## Saccharomyces cerevisiae VPS51 (Vacuolar protein sorting-associated protein 51)

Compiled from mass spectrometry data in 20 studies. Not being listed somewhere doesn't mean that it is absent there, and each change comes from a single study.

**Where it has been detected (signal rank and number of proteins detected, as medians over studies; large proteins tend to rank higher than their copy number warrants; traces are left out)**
- cultured cells  no. 2400 of 3800 (14 studies, middle half 2100 to 2500)

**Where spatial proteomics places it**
- nucleus (UniProt gives Golgi and endosome membrane)  yeast cells

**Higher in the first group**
- nitrogen limitation (C/N 30) vs carbon limitation — Saccharomyces cerevisiae chemostat cultures at dilution rate 0.2 per hour — 1.8x (n=2)
- nitrogen limitation (C/N 50) vs carbon limitation — Saccharomyces cerevisiae chemostat cultures at dilution rate 0.2 per hour — 2.3x (n=2)
- PSD1 overexpression import stress vs no stress — whole-cell lysates of W303 yeast expressing V5-Pdr3 — 1.8x (n=3)
- prior heat shock vs no heat shock, 1 h glucose starvation — haploid Saccharomyces cerevisiae cells grown in SCD medium — 1.8x (n=4)

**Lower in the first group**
- atg13 deletion vs wild type, both under nitrogen starvation — Saccharomyces cerevisiae W303-derived yeast cells — 1.6x (n=3)

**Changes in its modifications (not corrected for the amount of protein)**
- S14 phosphorylation (P36116): nitrogen starvation vs exponential growth, wild type — Saccharomyces cerevisiae wild-type cells grown in synthetic dextrose complete medium — 2.3x lower (n=6)
- S88 phosphorylation (P36116): nitrogen starvation vs exponential growth, wild type — Saccharomyces cerevisiae wild-type cells grown in synthetic dextrose complete medium — 2.1x lower (n=6)